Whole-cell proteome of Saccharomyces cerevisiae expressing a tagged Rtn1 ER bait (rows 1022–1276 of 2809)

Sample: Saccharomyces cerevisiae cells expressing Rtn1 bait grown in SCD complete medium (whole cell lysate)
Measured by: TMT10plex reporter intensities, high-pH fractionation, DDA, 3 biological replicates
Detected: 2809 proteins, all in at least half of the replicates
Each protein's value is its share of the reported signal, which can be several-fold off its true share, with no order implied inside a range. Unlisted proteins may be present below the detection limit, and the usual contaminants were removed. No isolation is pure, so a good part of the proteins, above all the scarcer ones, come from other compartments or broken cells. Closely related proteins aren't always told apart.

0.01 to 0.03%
AAH1 (Adenine deaminase) — annotated in: cytoplasm and nucleus
ACF2 (Glucan endo-1,3-beta-D-glucosidase 2) — annotated in: cytoplasm
ACH1 (Acetyl-CoA hydrolase) — annotated in: cytoplasm
ADH3 (Alcohol dehydrogenase 3, mitochondrial) — annotated in: mitochondrion
AFG2 (ATPase family gene 2 protein) — annotated in: cytoplasm
AFG3 (Mitochondrial inner membrane m-AAA protease component YTA10) — annotated in: mitochondrion
ALB1 (Ribosome biogenesis protein ALB1) — annotated in: cytoplasm and nucleus
ALO1 (D-arabinono-1,4-lactone oxidase) — annotated in: mitochondrion
APE1 (Vacuolar aminopeptidase 1) — annotated in: vacuole
APL2 (AP-1 complex subunit beta-1) — annotated in: cell membrane and membrane
APM3 (AP-3 complex subunit mu) — annotated in: Golgi and cytoplasmic vesicle membrane
ARC18 (Actin-related protein 2/3 complex subunit 3) — annotated in: cytoplasm and cytoskeleton
ARC19 (Actin-related protein 2/3 complex subunit 4) — annotated in: cytoplasm and cytoskeleton
ARH1 (Probable NADPH:adrenodoxin oxidoreductase, mitochondrial) — annotated in: mitochondrion
ARP3 (Actin-related protein 3) — annotated in: cytoplasm and cytoskeleton
ARP8 (Actin-like protein ARP8) — annotated in: nucleus and cytoplasm
ASG1 (Activator of stress genes 1) — annotated in: nucleus
BCP1 (Protein BCP1) — annotated in: cytoplasm and nucleus
BEM1 (Bud emergence protein 1) — annotated in: cytoplasm and cytoskeleton
BEM3 (GTPase-activating protein BEM3) — annotated in: cytoplasm
BIK1 (Nuclear fusion protein BIK1) — annotated in: cytoplasm and cytoskeleton
BIO2 (Biotin synthase, mitochondrial) — annotated in: mitochondrion
BOI2 (BEM1-interacting protein 2) — annotated in: bud and bud neck
BRE2 (COMPASS component BRE2) — annotated in: nucleus and chromosome
BRR2 (Pre-mRNA-splicing helicase BRR2) — annotated in: nucleus
CAB3 (Coenzyme A biosynthesis protein 3) — annotated in: cytoplasm
CCA1 (CCA tRNA nucleotidyltransferase, mitochondrial) — annotated in: mitochondrion and cytoplasm
CCP1 (Cytochrome c peroxidase, mitochondrial) — annotated in: mitochondrion
CDC12 (Cell division control protein 12) — annotated in: membrane and bud neck
CDC21 (Thymidylate synthase) — annotated in: nucleus
CDC28 (Cyclin-dependent kinase 1)
CIR2 (Probable electron transfer flavoprotein-ubiquinone oxidoreductase, mitochondrial) — annotated in: mitochondrion
CKA1 (Casein kinase II subunit alpha)
CLA4 (Serine/threonine-protein kinase CLA4)
CNS1 (Hsp70/Hsp90 co-chaperone CNS1) — annotated in: cytoplasm
COX6 (Cytochrome c oxidase subunit 6, mitochondrial) — annotated in: mitochondrion
CPR7 (Peptidyl-prolyl cis-trans isomerase CYP7)
CYC8 (General transcriptional corepressor CYC8) — annotated in: nucleus
CYK3 (Cytokinesis protein 3) — annotated in: cytoplasm and bud neck
CYM1 (Presequence protease, mitochondrial) — annotated in: mitochondrion
DCS2 (Inactive diphosphatase DCS2) — annotated in: cytoplasm and perinuclear region
DIP2 (U3 small nucleolar RNA-associated protein 12) — annotated in: nucleus and nucleolus
DJP1 (DnaJ-like protein 1) — annotated in: cytoplasm
DLD1 (D-lactate dehydrogenase [cytochrome] 1, mitochondrial) — annotated in: mitochondrion
DNF3 (Probable phospholipid-transporting ATPase DNF3) — annotated in: Golgi and endosome membrane
DOP1 (Protein DOP1) — annotated in: Golgi
DPL1 (Sphingosine-1-phosphate lyase) — annotated in: endoplasmic reticulum
DSK2 (Ubiquitin domain-containing protein DSK2) — annotated in: nucleus
ECM33 (Cell wall protein ECM33) — annotated in: cell membrane and secreted
EFM4 (Protein-lysine N-methyltransferase EFM4) — annotated in: cytoplasm
EFR3 (Protein EFR3)
ELP3 (Elongator complex protein 3) — annotated in: cytoplasm and nucleus
ELP4 (Elongator complex protein 4) — annotated in: cytoplasm and nucleus
ENT2 (Epsin-2) — annotated in: cytoplasm and membrane
ERB1 (Ribosome biogenesis protein ERB1) — annotated in: nucleus and nucleolus
ERG12 (Mevalonate kinase) — annotated in: cytoplasm and cytosol
ERG26 (Sterol-4-alpha-carboxylate 3-dehydrogenase ERG26, decarboxylating) — annotated in: endoplasmic reticulum
FAB1 (1-phosphatidylinositol 3-phosphate 5-kinase FAB1) — annotated in: vacuole and endosome membrane
FAR8 (Factor arrest protein 8) — annotated in: cytoplasm and endoplasmic reticulum
FKS1 (1,3-beta-glucan synthase component FKS1) — annotated in: mitochondrion and cell membrane
FLC2 (Flavin carrier protein 2) — annotated in: endoplasmic reticulum
FSH1 (Family of serine hydrolases 1) — annotated in: cytoplasm and nucleus
FYV8 (Protein FYV8)
GAR1 (H/ACA ribonucleoprotein complex subunit GAR1) — annotated in: nucleus and nucleolus
GAS3 (Probable 1,3-beta-glucanosyltransferase GAS3) — annotated in: secreted and cell wall
GAS5 (1,3-beta-glucanosyltransferase GAS5) — annotated in: secreted and cell wall
GCD1 (Translation initiation factor eIF2B subunit gamma) — annotated in: cytoplasm and cytosol
GCN2 (eIF-2-alpha kinase GCN2) — annotated in: cytoplasm
GCN3 (Translation initiation factor eIF2B subunit alpha) — annotated in: cytoplasm and cytosol
GIM5 (Prefoldin subunit 5)
GIR2 (Protein GIR2)
GNP1 (High-affinity glutamine permease) — annotated in: mitochondrion
GPA2 (Guanine nucleotide-binding protein alpha-2 subunit) — annotated in: cell membrane
GUT2 (Glycerol-3-phosphate dehydrogenase, mitochondrial) — annotated in: mitochondrion
HAL5 (Serine/threonine-protein kinase HAL5)
HEL2 (E3 ubiquitin-protein ligase HEL2) — annotated in: cytoplasm
HEM3 (Porphobilinogen deaminase)
HIS5 (Histidinol-phosphate aminotransferase)
HTZ1 (Histone H2A.Z) — annotated in: nucleus and chromosome
IES6 (Chromatin-remodeling complex subunit IES6) — annotated in: nucleus
IRC22 (Increased recombination centers protein 22) — annotated in: endoplasmic reticulum
ITC1 (Imitation switch two complex protein 1) — annotated in: nucleus
JIP5 (WD repeat-containing protein JIP5) — annotated in: nucleus and nucleolus
KEL2 (Kelch repeat-containing protein 2)
KEL3 (Kelch repeat-containing protein 3)
KES1 (Oxysterol-binding protein homolog 4) — annotated in: cytoplasm and Golgi
KGD2 (Dihydrolipoyllysine-residue succinyltransferase component of 2-oxoglutarate dehydrogenase complex, mitochondrial) — annotated in: mitochondrion
KIN2 (Serine/threonine-protein kinase KIN2) — annotated in: cytoplasm and cell membrane
KIP3 (Kinesin-like protein KIP3) — annotated in: cytoplasm and cytoskeleton
KRE2 (Glycolipid 2-alpha-mannosyltransferase) — annotated in: Golgi
LCB4 (Sphingoid long chain base kinase 4) — annotated in: cell membrane and endoplasmic reticulum
LCL2 (Long chronological lifespan protein 2)
LEC1 (PX domain-containing protein LEC1) — annotated in: endoplasmic reticulum and lipid droplet
LEU4 (2-isopropylmalate synthase) — annotated in: cytoplasm and mitochondrion
LSM2 (LSM complex subunit LSM2) — annotated in: nucleus and nucleolus
LTE1 (Guanine nucleotide exchange factor LTE1) — annotated in: cytoplasm and bud
MAK5 (ATP-dependent RNA helicase MAK5) — annotated in: nucleus and nucleolus
MAS2 (Mitochondrial-processing peptidase subunit alpha) — annotated in: mitochondrion
MCA1 (Metacaspase-1) — annotated in: cytoplasm and nucleus
MDG1 (Signal transduction protein MDG1) — annotated in: cell membrane
MDL2 (ATP-dependent permease MDL2, mitochondrial) — annotated in: mitochondrion
MED1 (Mediator of RNA polymerase II transcription subunit 1) — annotated in: nucleus
MEX67 (mRNA export factor MEX67) — annotated in: nucleus and cytoplasm
MGE1 (GrpE protein homolog, mitochondrial) — annotated in: mitochondrion
MGR3 (Mitochondrial inner membrane i-AAA protease supercomplex subunit MGR3) — annotated in: mitochondrion
MHP1 (MAP-homologous protein 1) — annotated in: cytoplasm and cytoskeleton
MNN11 (Probable alpha-1,6-mannosyltransferase MNN11) — annotated in: Golgi
MOT2 (General negative regulator of transcription subunit 4) — annotated in: cytoplasm and nucleus
MRP7 (Large ribosomal subunit protein bL27m) — annotated in: mitochondrion
MRPS17 (Small ribosomal subunit protein uS17m) — annotated in: mitochondrion
MRS6 (Rab proteins geranylgeranyltransferase component A)
MSB1 (Morphogenesis-related protein MSB1)
MSC1 (Meiotic sister chromatid recombination protein 1)
MSC6 (Meiotic sister-chromatid recombination protein 6, mitochondrial) — annotated in: mitochondrion
MSN5 (Protein MSN5)
NAT2 (Putative N-terminal acetyltransferase 2) — annotated in: cytoplasm
NBA1 (Protein NBA1) — annotated in: bud neck and cytoplasm
NHP6B (Non-histone chromosomal protein 6B) — annotated in: nucleus and chromosome
NIF3 (NGG1-interacting factor 3) — annotated in: mitochondrion
NIP7 (60S ribosome subunit biogenesis protein NIP7) — annotated in: cytoplasm and nucleus
NMD5 (Nonsense-mediated mRNA decay protein 5) — annotated in: nucleus and cytoplasm
NOB1 (20S-pre-rRNA D-site endonuclease NOB1) — annotated in: cytoplasm and nucleus
NOC3 (Nucleolar complex-associated protein 3) — annotated in: nucleus and nucleolus
NPC2 (Phosphatidylglycerol/phosphatidylinositol transfer protein) — annotated in: vacuole
NPR1 (Nitrogen permease reactivator protein) — annotated in: cytoplasm
NQM1 (Transaldolase NQM1)
NTF2 (Nuclear transport factor 2) — annotated in: cytoplasm
NUG1 (Nuclear GTP-binding protein NUG1) — annotated in: nucleus
NUP170 (Nucleoporin NUP170) — annotated in: nucleus and nuclear pore complex
NUS1 (Dehydrodolichyl diphosphate synthase complex subunit NUS1) — annotated in: endoplasmic reticulum and lipid droplet
OM45 (Mitochondrial outer membrane protein OM45) — annotated in: mitochondrion
PAH1 (Phosphatidic acid phosphohydrolase 1) — annotated in: cytoplasm and nucleus
PAM1 (Protein PAM1)
PAM16 (Mitochondrial import inner membrane translocase subunit TIM16) — annotated in: mitochondrion
PAN5 (2-dehydropantoate 2-reductase)
PAR32 (Protein PAR32) — annotated in: cytoplasm
PBP4 (Protein PBP4) — annotated in: cytoplasm and nucleus
PDR12 (ATP-dependent permease PDR12) — annotated in: cell membrane
PEP3 (Vacuolar membrane protein PEP3) — annotated in: vacuole
PET10 (Protein PET10) — annotated in: lipid droplet and membrane
PET123 (Small ribosomal subunit protein mS26) — annotated in: mitochondrion
PET9 (ADP,ATP carrier protein 2) — annotated in: mitochondrion
PFF1 (Vacuolar membrane protease) — annotated in: vacuole
PHB1 (Prohibitin-1) — annotated in: mitochondrion
PMU1 (Probable phosphoglycerate mutase PMU1) — annotated in: cytoplasm and nucleus
POF1 (Nicotinamide mononucleotide adenylyltransferase) — annotated in: cytoplasm and nucleus
PSK1 (Serine/threonine-protein kinase PSK1) — annotated in: cytoplasm
PTC7 (Protein phosphatase 2C homolog 7, mitochondrial) — annotated in: mitochondrion
PTK2 (Serine/threonine-protein kinase PTK2/STK2) — annotated in: nucleus and cytoplasm
PUF4 (Pumilio homology domain family member 4)
RAD50 (DNA repair protein RAD50) — annotated in: nucleus and chromosome
RAS1 (Ras-like protein 1) — annotated in: cell membrane
RBL2 (Tubulin-specific chaperone A) — annotated in: cytoplasm and cytoskeleton
RCL1 (rRNA processing protein RCL1) — annotated in: nucleus and nucleolus
REE1 (Regulation of enolase protein 1) — annotated in: cytoplasm
RET2 (Coatomer subunit delta) — annotated in: cytoplasm and Golgi
RFC2 (Replication factor C subunit 2) — annotated in: nucleus
RKR1 (E3 ubiquitin-protein ligase listerin) — annotated in: nucleus and cytoplasm
RPC37 (DNA-directed RNA polymerase III subunit RPC5) — annotated in: nucleus
RPL24A (Large ribosomal subunit protein eL24A) — annotated in: cytoplasm
RPL27A (Large ribosomal subunit protein eL27A) — annotated in: cytoplasm
RPL42A (Large ribosomal subunit protein eL42A) — annotated in: cytoplasm
RPN13 (26S proteasome regulatory subunit RPN13) — annotated in: cytoplasm and nucleus
RPN6 (26S proteasome regulatory subunit RPN6)
RPP2B (Large ribosomal subunit protein P2B) — annotated in: cytoplasm
RPS7A (Small ribosomal subunit protein eS7A) — annotated in: cytoplasm and nucleus
RRB1 (Ribosome assembly protein RRB1) — annotated in: nucleus
RRP1 (Ribosomal RNA-processing protein 1) — annotated in: nucleus and nucleolus
RRP43 (Exosome complex component RRP43) — annotated in: cytoplasm and nucleus
RSC30 (Chromatin structure-remodeling complex protein RSC30) — annotated in: nucleus
RSC58 (Chromatin structure-remodeling complex protein RSC58) — annotated in: nucleus
RSC6 (Chromatin structure-remodeling complex protein RSC6) — annotated in: nucleus
RSM7 (Small ribosomal subunit protein uS7m) — annotated in: mitochondrion
RSR1 (Ras-related protein RSR1) — annotated in: cell membrane
RTT10 (tRNA (34-2'-O)-methyltransferase regulator RTT10) — annotated in: cytoplasm and endosome
RXT3 (Transcriptional regulatory protein RXT3) — annotated in: nucleus
SAC7 (GTPase-activating protein SAC7) — annotated in: cytoplasm and cytoskeleton
SCW10 (Probable family 17 glucosidase SCW10) — annotated in: secreted and cell wall
SCY1 (Protein kinase-like protein SCY1)
SDH2 (Succinate dehydrogenase [ubiquinone] iron-sulfur subunit, mitochondrial) — annotated in: mitochondrion
SEA4 (SEH-associated protein 4) — annotated in: cytoplasm and vacuole
SEC28 (Coatomer subunit epsilon) — annotated in: cytoplasm and Golgi
SEC8 (Exocyst complex component SEC8) — annotated in: cytoplasm and cell membrane
SFB3 (SED5-binding protein 3) — annotated in: cytoplasm and Golgi
SHB17 (Sedoheptulose 1,7-bisphosphatase) — annotated in: cytoplasm and nucleus
SHE4 (SWI5-dependent HO expression protein 4) — annotated in: cytoplasm
SIN3 (Transcriptional regulatory protein SIN3) — annotated in: nucleus
SIS1 (Protein SIS1) — annotated in: cytoplasm and nucleus
SLF1 (Protein SLF1)
SMC2 (Structural maintenance of chromosomes protein 2) — annotated in: nucleus and cytoplasm
SMD1 (Small nuclear ribonucleoprotein Sm D1) — annotated in: nucleus and cytoplasm
SMT3 (Ubiquitin-like protein SMT3)
SMY1 (Kinesin-related protein SMY1) — annotated in: cytoplasm and cytoskeleton
SNF1 (Carbon catabolite-derepressing protein kinase) — annotated in: cytoplasm and nucleus
SOK1 (Protein SOK1) — annotated in: nucleus
SPB1 (27S pre-rRNA (guanosine(2922)-2'-O)-methyltransferase) — annotated in: nucleus and nucleolus
SPB4 (ATP-dependent rRNA helicase SPB4) — annotated in: nucleus and nucleolus
SSM4 (ERAD-associated E3 ubiquitin-protein ligase DOA10) — annotated in: endoplasmic reticulum and nucleus
STE12 (Protein STE12) — annotated in: nucleus
STU2 (Protein STU2) — annotated in: cytoplasm and cytoskeleton
SUB1 (RNA polymerase II transcriptional coactivator SUB1) — annotated in: nucleus
SUI2 (Eukaryotic translation initiation factor 2 subunit alpha) — annotated in: cytoplasm and cytosol
SUM1 (Suppressor of mar1-1 protein) — annotated in: nucleus
SWA2 (Auxilin-like clathrin uncoating factor SWA2) — annotated in: cytoplasm and endoplasmic reticulum
SWH1 (Oxysterol-binding protein homolog 1) — annotated in: Golgi and nucleus
SWI6 (Regulatory protein SWI6) — annotated in: nucleus and cytoplasm
TAO3 (Cell morphogenesis protein PAG1)
TDH3 (Glyceraldehyde-3-phosphate dehydrogenase 3) — annotated in: cytoplasm and mitochondrion
TFG2 (Transcription initiation factor IIF subunit beta) — annotated in: nucleus
TIF11 (Eukaryotic translation initiation factor 1A)
TIF34 (Eukaryotic translation initiation factor 3 subunit I) — annotated in: cytoplasm
TIF6 (Eukaryotic translation initiation factor 6) — annotated in: cytoplasm and nucleus
TIM50 (Mitochondrial import inner membrane translocase subunit TIM50) — annotated in: mitochondrion
TMA108 (Protein TMA108) — annotated in: cytoplasm
TMA17 (Translation machinery-associated protein 17) — annotated in: cytoplasm and nucleus
TOA1 (Transcription initiation factor IIA large subunit) — annotated in: cytoplasm and nucleus
TOM40 (Mitochondrial import receptor subunit TOM40) — annotated in: mitochondrion
TOM5 (Mitochondrial import receptor subunit TOM5) — annotated in: mitochondrion
TPK1 (cAMP-dependent protein kinase type 1) — annotated in: cytoplasm and nucleus
TPS3 (Trehalose synthase complex regulatory subunit TPS3) — annotated in: cytoplasm
TRM11 (tRNA (guanine(10)-N(2))-methyltransferase) — annotated in: cytoplasm
TRM5 (tRNA (guanine(37)-N(1))-methyltransferase) — annotated in: mitochondrion and nucleus
TRM9 (tRNA (carboxymethyluridine(34)-5-O)-methyltransferase) — annotated in: cytoplasm and nucleus
TRX1 (Thioredoxin-1) — annotated in: nucleus and cytoplasm
TRX2 (Thioredoxin-2) — annotated in: cytoplasm and Golgi
UBA4 (Adenylyltransferase and sulfurtransferase UBA4) — annotated in: cytoplasm and cytosol
UBC1 (Ubiquitin-conjugating enzyme E2 1)
UBP12 (Ubiquitin carboxyl-terminal hydrolase 12)
UBP15 (Ubiquitin carboxyl-terminal hydrolase 15) — annotated in: cytoplasm and cytosol
UBX7 (UBX domain-containing protein 7) — annotated in: endoplasmic reticulum
UFD1 (Ubiquitin fusion degradation protein 1)
UGA2 (Succinate-semialdehyde dehydrogenase [NADP(+)]) — annotated in: cytoplasm
UTP23 (rRNA-processing protein UTP23) — annotated in: mitochondrion and nucleus
VAN1 (Mannan polymerase I complex VAN1 subunit) — annotated in: endoplasmic reticulum and Golgi
VID30 (GID complex subunit 1) — annotated in: nucleus and cytoplasm
VMA6 (V-type proton ATPase subunit d) — annotated in: vacuole
VMS1 (tRNA endonuclease VMS1) — annotated in: cytoplasm and mitochondrion
VPS35 (Vacuolar protein sorting-associated protein 35) — annotated in: membrane
VPS74 (Vacuolar protein sorting-associated protein 74) — annotated in: Golgi
YCR087C-A (UPF0743 protein YCR087C-A) — annotated in: nucleus and nucleolus
YFR006W (Uncharacterized peptidase YFR006W) — annotated in: membrane
YGR250C (Uncharacterized RNA-binding protein YGR250C)
YHR127W (Uncharacterized protein YHR127W)
YIL108W (Putative zinc metalloproteinase YIL108W) — annotated in: cytoplasm
YIP3 (Prenylated Rab acceptor 1) — annotated in: Golgi and peroxisome
YKL069W (Free methionine-R-sulfoxide reductase) — annotated in: cytoplasm and nucleus
YLH47 (LETM1 domain-containing protein YLH47, mitochondrial) — annotated in: mitochondrion
YLR126C (Putative glutamine amidotransferase YLR126C) — annotated in: cytoplasm
YML6 (Large ribosomal subunit protein uL4m) — annotated in: mitochondrion
YNK1 (Nucleoside diphosphate kinase) — annotated in: cytoplasm and mitochondrion
YNL040W (Putative alanyl-tRNA editing protein alaX)
YOR1 (Oligomycin resistance ATP-dependent permease YOR1) — annotated in: cell membrane
YOR283W (Broad-specificity phosphatase YOR283W) — annotated in: cytoplasm and nucleus
YPT52 (GTP-binding protein YPT52) — annotated in: cell membrane and endoplasmic reticulum
ZPS1 (Protein ZPS1)